**PF3D7_1451200-GFP interaction partners in Plasmodium falciparum blood-stage nuclear extract**

PF3D7_1451200 is an uncharacterised protein found among histone-peptide binders in the study. It was endogenously GFP-tagged in P. falciparum 3D7 and pulled down on GFP-trap beads from native nuclear extract of mixed-stage asexual blood-stage parasites. Control pull-downs used GFP-trap beads on extract from parasites without a GFP-tagged protein.

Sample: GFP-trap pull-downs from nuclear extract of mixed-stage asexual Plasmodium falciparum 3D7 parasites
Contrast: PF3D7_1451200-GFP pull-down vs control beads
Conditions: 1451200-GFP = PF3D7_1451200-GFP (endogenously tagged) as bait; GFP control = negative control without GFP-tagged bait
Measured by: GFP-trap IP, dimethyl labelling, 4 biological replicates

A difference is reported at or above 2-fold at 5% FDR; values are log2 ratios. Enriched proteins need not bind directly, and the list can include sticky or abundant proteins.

Of 315 proteins compared, 85 were enriched.

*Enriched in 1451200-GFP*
PF3D7_1425900 (Protein HGH1 N-terminal domain-containing protein): +4.9, 2/2 agree; PF3D7_0809500 (Histone acetyltransferase subunit NuA4, putative): +4.5, 4/4 agree; PF3D7_1220900 (Heterochromatin protein 1): +4.5, 4/4 agree; PF3D7_1451200 (Uncharacterized protein): +4.0, 4/4 agree; PF3D7_1316900 (Enhancer of polycomb-like protein): +4.0, 4/4 agree; PF3D7_1124300 (Uncharacterized protein): +3.6, 4/4 agree; PF3D7_1017600 (Inhibitor of growth protein N-terminal histone-binding domain-containing protein): +3.5, 4/4 agree; PF3D7_1212900 (Bromodomain protein 2, putative): +3.4, 4/4 agree; PF3D7_1118600 (Histone acetyltransferase): +3.3, 4/4 agree; PF3D7_0919000 (Nucleosome assembly protein): +3.3, 4/4 agree; PF3D7_1433400 (Zinc finger protein, putative): +3.1, 4/4 agree; PF3D7_1033700 (Bromodomain protein 1): +3.1, 4/4 agree; PF3D7_0817300 (Asparagine-rich antigen): +2.8, 4/4 agree; PF3D7_0501800 (Protein HIRA): +2.7, 2/2 agree; PF3D7_0710200 (Uncharacterized protein): +2.5, 3/3 agree; PF3D7_1211600 (Lysine-specific histone demethylase 1, putative): +2.3, 2/2 agree; PF3D7_1205800 (High mobility group protein B3, putative): +2.3, 4/4 agree; PF3D7_1014600 (Transcriptional coactivator ADA2): +2.3, 4/4 agree.
14-3-3I (14-3-3 protein I): +2.3, 4/4 agree; PF3D7_1228800 (WD repeat-containing protein, putative): +2.2, 3/3 agree; PF3D7_0823300 (histone acetyltransferase): +2.2, 4/4 agree; ACT1 (Actin-1): +2.2, 3/3 agree; PF3D7_0505200 (Actin-like protein, putative): +2.1, 2/2 agree; PF14_0175 (Protein PF3D7_1417600): +2.1, 4/4 agree; PF3D7_0619400 (Cell division cycle protein 48 homologue, putative): +2.1, 2/2 agree; PF3D7_0218000 (Replication factor C subunit 2, putative): +2.1, 2/2 agree; PF3D7_0306100 (Uncharacterized protein): +2.1, 3/3 agree; PF3D7_1023900 (Chromodomain-helicase-DNA-binding protein 1 homolog, putative): +2.0, 4/4 agree; PF3D7_0110500 (Bromodomain protein, putative): +2.0, 4/4 agree; PF3D7_0105800 (Cyclin-dependent kinases regulatory subunit): +2.0, 2/2 agree; PF3D7_1211400 (Heat shock protein DNAJ homologue Pfj4): +2.0, 4/4 agree; PF3D7_1475600 (Bromodomain protein, putative): +1.9, 2/2 agree; PF3D7_1133200 (Erythrocyte membrane protein pfemp3): +1.9, 4/4 agree; PF3D7_0628600 (DNA methyltransferase 1-associated protein 1, putative): +1.9, 4/4 agree; PF3D7_1128000: +1.9, 3/3 agree; PF3D7_1249300 (Protein phosphatase PPM4, putative): +1.9, 2/2 agree.
PF3D7_0611400 (SWIB/MDM2 domain-containing protein): +1.9, 3/3 agree; PF3D7_1007700 (AP2 domain transcription factor AP2-I): +1.8, 4/4 agree; ACT2 (Actin-2): +1.8, 2/2 agree; PF3D7_0802100 (AP2 domain transcription factor, putative): +1.8, 4/4 agree; PF3D7_1466400 (AP2 domain transcription factor AP2-EXP): +1.8, 4/4 agree; PF3D7_1415400 (Btz domain-containing protein): +1.7, 2/2 agree; PF3D7_1248700 (Uncharacterized protein): +1.7, 4/4 agree; PF3D7_0318200 (DNA-directed RNA polymerase subunit): +1.7, 2/2 agree; PF3D7_1362200 (RuvB-like helicase): +1.7, 4/4 agree; PF3D7_0704600 (HECT-type E3 ubiquitin transferase): +1.7, 2/2 agree; PF3D7_1104200 (Chromatin remodeling protein): +1.6, 4/4 agree; PF3D7_1437900 (HSP40, subfamily A): +1.6, 2/2 agree; SET1 (Putative histone-lysine N-methyltransferase 1): +1.5, 3/3 agree; PF08_0048 (Probable ATP-dependent helicase PF08_0048): +1.5, 2/2 agree; PF3D7_1365900 (Ubiquitin-60S ribosomal protein L40): +1.5, 4/4 agree; PF3D7_1441400 (FACT complex subunit SSRP1): +1.5, 4/4 agree; PF3D7_1225200 (SANT domain-containing protein): +1.5, 4/4 agree; PF3D7_1208900 (Protein phosphatase PPM11, putative): +1.5, 4/4 agree.
PF3D7_1134800 (Coatomer subunit delta): +1.5, 2/2 agree; PF3D7_0624600 (SNF2 helicase, putative): +1.5, 4/4 agree; PF3D7_1448300 (Uncharacterized protein): +1.5, 2/2 agree; PF3D7_1106000 (RuvB-like helicase): +1.5, 4/4 agree; PF3D7_1239200 (AP2 domain transcription factor, putative): +1.4, 4/4 agree; PF3D7_1472200 (histone deacetylase): +1.4, 4/4 agree; PF3D7_0219600 (Replication factor C subunit 1): +1.4, 4/4 agree; PF3D7_1232100 (60 kDa chaperonin): +1.4, 4/4 agree; PF3D7_0517400 (FACT complex subunit): +1.4, 4/4 agree; PF3D7_1103600 (Actin-like protein, putative): +1.3, 3/3 agree; PF3D7_1329600 (Uncharacterized protein): +1.3, 2/2 agree; PF3D7_1037300 (ADP/ATP translocase): +1.3, 3/3 agree; P11144 (Heat shock 70 kDa protein): +1.3, 4/4 agree; PF3D7_1108400 (non-specific serine/threonine protein kinase): +1.3, 3/3 agree; PF3D7_1008100 (Zinc finger protein, putative): +1.3, 4/4 agree; PF3D7_0617900 (Histone H3): +1.2, 4/4 agree; RPL37A (Large ribosomal subunit protein eL43): +1.2, 4/4 agree; PF3D7_0415900 (Ribosomal protein L15): +1.2, 4/4 agree.
PF3D7_0524000 (Karyopherin beta): +1.2, 2/2 agree; PF3D7_1109900 (60S ribosomal protein L36): +1.2, 4/4 agree; PF3D7_1105000 (Histone H4): +1.2, 4/4 agree; PF3D7_1221000 (Histone-lysine N-methyltransferase, H3 lysine-4 specific): +1.1, 4/4 agree; PF3D7_0613800 (AP2 domain transcription factor, putative): +1.1, 4/4 agree; PF3D7_0617200 (Nuclear segregation protein): +1.1, 4/4 agree; RPL44 (Large ribosomal subunit protein eL42): +1.1, 4/4 agree; PF3D7_1105100 (Histone H2B): +1.1, 4/4 agree; PF3D7_0210900 (Uncharacterized protein): +1.1, 3/3 agree; PF3D7_1021900 (PHAX domain-containing protein, putative): +1.1, 4/4 agree; PF3D7_0706400 (Ribosomal protein L37): +1.1, 4/4 agree; PF3D7_1465900 (40S ribosomal protein S3): +1.1, 4/4 agree; PF3D7_1317800 (40S ribosomal protein S19): +1.0, 4/4 agree.

Partners include a NuA4-like acetyltransferase module: NuA4 subunit PF3D7_0809500, Enhancer of polycomb, an ING-domain histone-binding protein and histone acetyltransferase PF3D7_1118600. Heterochromatin protein 1 and the histone chaperones HIRA and a nucleosome assembly protein are also enriched, so some partners may come down through chromatin rather than direct binding. The four replicates are two independent nuclear extracts, each measured as a forward and a label-swapped reverse pull-down.